acbd6 Acyl-CoA-binding domain-containing protein 6 in Danio rerio

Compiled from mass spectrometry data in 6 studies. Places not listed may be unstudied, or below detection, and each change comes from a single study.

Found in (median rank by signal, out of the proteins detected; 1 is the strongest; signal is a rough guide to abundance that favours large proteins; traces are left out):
brain	#370 of 800 (1 study)
retina	#790 of 1300 (1 study)
embryo	#2400 of 5700 (2 studies, 2300 to 2600)
liver	#3200 of 5200 (1 study)
PAC2 cells	#3700 of 6400 (1 study)